**Arabidopsis thaliana Geranylgeranyl transferase type-2 subunit beta 1 (RGTB1) [Q84J75]**

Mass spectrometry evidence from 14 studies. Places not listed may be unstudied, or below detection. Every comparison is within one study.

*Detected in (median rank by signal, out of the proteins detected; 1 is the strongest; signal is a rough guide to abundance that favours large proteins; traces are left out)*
• root | #2500 of 6600 (5 studies, 1800 to 5000)
• shoot | #2700 of 6100 (2 studies, 2000 to 3300)
• seedling | #2800 of 5700 (4 studies, 2400 to 3000)
• rosette | #2900 of 4600 (2 studies, 2200 to 3500)

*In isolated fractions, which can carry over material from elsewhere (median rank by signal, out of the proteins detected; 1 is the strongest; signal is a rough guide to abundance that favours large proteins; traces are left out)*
• cell suspension culture, soluble fraction | #1200 of 6000 (1 study)
• seed, polysomes | #1800 of 6400 (1 study)

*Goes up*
• imbibed (48 h) vs after-ripened seeds, monosomal fraction — seeds of Arabidopsis thaliana accession Cvi-0 — 2.5-fold (n=3)
• bpg2 mutant with heterozygous uS10c deletion vs wild type — 3-day-old Arabidopsis thaliana seedlings — 2.6-fold (n=3)
• nitrogen starvation vs control with nitrogen — Arabidopsis thaliana Col-0 plants — 2.2-fold (n=4)
• nitrogen starvation vs control with nitrogen, in atg5 knockout — Arabidopsis thaliana plants — 1.8-fold (n=4)
• nitrogen starvation vs control with nitrogen, in atg7 knockout — Arabidopsis thaliana plants — 1.9-fold (n=4)
• nitrogen starvation vs control with nitrogen, in atg8 nine-gene mutant — Arabidopsis thaliana plants — 2.2-fold (n=4)